# BP2959 (Integral membrane protein) in Bordetella pertussis

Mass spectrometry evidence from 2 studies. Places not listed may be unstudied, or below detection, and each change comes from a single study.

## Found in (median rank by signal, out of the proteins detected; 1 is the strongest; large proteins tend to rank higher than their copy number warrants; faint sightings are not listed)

- cultured cells [no. 730 of 2300 (1 study)]

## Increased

- iron-depleted vs iron-replete medium, wild type [Bordetella pertussis Tohama I cultured in Steiner-Scholte medium]: quantified only in WT iron-depleted (n=4)

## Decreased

- hfq deletion vs wild type, both in iron-depleted medium [Bordetella pertussis Tohama I cultured in Steiner-Scholte medium]: quantified only in WT iron-depleted (n=4)